**Canis lupus CAST, Calpain inhibitor**

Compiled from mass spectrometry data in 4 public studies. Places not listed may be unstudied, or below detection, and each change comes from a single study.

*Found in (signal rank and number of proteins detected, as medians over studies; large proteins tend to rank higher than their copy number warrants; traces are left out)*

* endothelial colony-forming cells — rank 720 of 7200 (1 study)
* MDCK cells (Canis lupus familiaris with Influenza A virus) — rank 630 of 1300 (1 study)
* SI-6 cells (Canis lupus familiaris with Influenza A virus) — rank 700 of 1300 (1 study)

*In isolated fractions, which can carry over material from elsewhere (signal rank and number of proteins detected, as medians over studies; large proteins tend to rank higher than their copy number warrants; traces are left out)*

* distal colon, mucus — rank 720 of 3600 (1 study)
* proximal colon, mucus — rank 860 of 3200 (1 study)

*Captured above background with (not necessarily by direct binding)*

* streptavidin pull-downs of APEX2 proximity-labelled proteins from MDCK-II cells; Pals1-APEX2-EGFP with H2O2 (0 min) vs no-peroxide control: 23-fold (n=3)